== H6PD, Uncharacterized protein in Gallus gallus [F1P581] ==

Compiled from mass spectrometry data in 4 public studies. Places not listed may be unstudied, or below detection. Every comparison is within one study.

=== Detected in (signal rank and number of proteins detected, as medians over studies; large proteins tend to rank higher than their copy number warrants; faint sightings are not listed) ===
- liver: no. 1100 of 5300 (1 study)
- bursa of Fabricius (Gallus gallus with Reticuloendotheliosis virus): no. 1600 of 5600 (1 study)

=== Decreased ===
- chondrogenic micromass cultures from chicken embryonic limb bud chondroprogenitor cells; day 6 vs day 1 of chondrogenic culture: 1.7x (n=3)

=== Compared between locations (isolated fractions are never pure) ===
- Gallus gallus embryo cells; migrasomes (collagen) vs cell body: 2x higher (n=3)
- Gallus gallus embryo cells; migrasomes (trypsin) vs cell body: 1.8x higher (n=2)